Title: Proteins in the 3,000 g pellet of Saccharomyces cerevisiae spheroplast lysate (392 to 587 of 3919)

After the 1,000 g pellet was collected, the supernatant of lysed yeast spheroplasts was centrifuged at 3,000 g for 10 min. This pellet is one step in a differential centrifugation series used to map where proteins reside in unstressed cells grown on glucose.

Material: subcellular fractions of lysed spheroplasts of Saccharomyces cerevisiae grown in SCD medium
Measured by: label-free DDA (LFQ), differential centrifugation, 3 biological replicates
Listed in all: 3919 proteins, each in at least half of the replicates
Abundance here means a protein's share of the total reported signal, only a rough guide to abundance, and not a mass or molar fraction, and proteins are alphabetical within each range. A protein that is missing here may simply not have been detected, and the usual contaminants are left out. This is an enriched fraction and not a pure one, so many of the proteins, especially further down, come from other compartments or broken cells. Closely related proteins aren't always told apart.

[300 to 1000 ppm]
gene_name	accession
AAT2	P23542
ACS2	P52910
AIM9	P40053
ALA1	P40825
ALD4	P46367
ALT1	P52893
APA1	P16550
APE2	P32454
ARO4	P32449
ATP18	P81450
ATP19	P81451
CAM1	P29547
CCW14	O13547
CDC10	P25342
CDC3	P32457
CDC48	P25694
CHO1	P08456
CHO2	P05374
CMD1	P06787
COF1	Q03048
COX1	P00401
COX13	P32799
COX5A	P00424
COX9	P07255
CPA2	P03965
CPR7	P47103
CPT1	P17898
CYM1	P32898
CYS3	P31373
CYS4	P32582
DPL1	Q05567
DPS1	P04802
DUG1	P43616
EMC1	P25574
ENO1	P00924
EPL1	P43572
ERG13	P54839
ERG27	Q12452
ERG28	P40030
ERG5	P54781
ERP2	P39704
ERP4	Q12450
ERV14	P53173
ETR1	P38071
FAA4	P47912
FAS2	P19097
FMP41	P53889
FUM1	P08417
GAS5	Q08193
GCV1	P48015
GDH1	P07262
GET2	P40056
GPD2	P41911
GRS1	P38088
GRX2	P17695
GUA1	P38625
GVP36	P40531
HEK2	P38199
HGH1	P48362
HHO1	P53551
IMD3	P50095
IME4	P41833
IRC20	Q06554
ISD11	Q6Q560
IST2	P38250
KAP95	Q06142
KES1	P35844
LCB2	P40970
MAK21	Q12176
MAS1	P10507
MAS2	P11914
MDH3	P32419
MDM38	Q08179
MEF1	P25039
MGM101	P32787
MIA40	P36046
MIC19	P43594
MIC60	P36112
MLC1	P53141
MPT5	P39016
MRP1	P10662
MRPL15	P36523
MRPL17	P36528
MRPL22	P53881
MRPL35	Q06678
MRPL49	P40858
MRPL8	P22353
NAM9	P27929
NAN1	Q02931
NCE102	Q12207
NDI1	P32340
NFU1	P32860
NHP2	P32495
NTF2	P33331
NUC1	P08466
NUM1	Q00402
NUP57	P48837
OM14	P38325
PAM16	P42949
PAM18	Q07914
PET191	Q02772
PEX25	Q02969
PFK1	P16861
PFK2	P16862
PGA3	Q12746
PIM1	P36775
PRI1	P10363
PUB1	P32588
QCR6	P00127
QCR8	P08525
QCR9	P22289
RAS2	P01120
RHO3	Q00245
RHO5	P53879
RLI1	Q03195
RPL8A	P17076
RRP5	Q05022
RSM22	P36056
SAM1	P10659
SAR1	P20606
SBH1	P52870
SCS7	Q03529
SDH2	P21801
SDH3	P33421
SEC13	Q04491
SEC17	P32602
SEC23	P15303
SEC53	P07283
SEC61	P32915
SEC62	P21825
SEC66	P33754
SES1	P07284
SHE10	P53075
SHR3	Q02774
SIS1	P25294
SLC1	P33333
SMC3	P47037
SRP21	P32342
SSO1	P32867
STI1	P15705
STT3	P39007
SUI1	P32911
SUI2	P20459
SUP45	P12385
TAL1	P15019
TCB3	Q03640
TCP1	P12612
TIF34	P40217
TIF4631	P39935
TIF6	Q12522
TIM13	P53299
TIM8	P57744
TOS1	P38288
TRA1	P38811
TRX1	P22217
TY1B-JR2	P47100
TY2B-C	P25384
UGP1	P32861
UTP20	P35194
UTP4	Q06679
UTP9	P38882
UTR2	P32623
VAS1	P07806
VMA3	P25515
VMA4	P22203
VMA7	P39111
VPS1	P21576
VTC4	P47075
YBR126W-A	Q8TGU7
YBT1	P32386
YCK2	P23292
YMC1	P32331
YME1	P32795
YML6	P51998
YPT31	P38555
YRA1	Q12159
ZRC1	P20107

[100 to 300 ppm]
gene_name	protein_id
ADK1	P07170
DED81	P38707
EIS1	Q05050
EMC5	P40540
ERG20	P08524
LYS1	P38998
LYS21	Q12122
MRPL13	Q02204
MRPL50	P53724
MSC7	P38694
NIC96	P34077
RPO26	P20435
SSD1	P24276
TKL2	P33315
TY1A-PL/TY1A-LR2/TY1A-ER1/…	P0CX73
VTC1	P40046
YET3	Q07451
YRB1	P41920
ZUO1	P32527